# EIF2D (Eukaryotic translation initiation factor 2D), Chlorocebus sabaeus [A0A0D9RR06]

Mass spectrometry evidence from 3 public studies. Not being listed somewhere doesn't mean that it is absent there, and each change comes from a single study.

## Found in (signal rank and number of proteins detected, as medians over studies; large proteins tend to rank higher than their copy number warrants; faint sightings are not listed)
Vero E6 cells: rank 2000 of 5100 (2 studies, 880 to 3200)
Vero E6 cells (Chlorocebus sabaeus with Severe acute respiratory syndrome coronavirus 2): rank 2300 of 5200 (2 studies, 1600 to 3000)
COS-7 cells: rank 2900 of 7900 (1 study)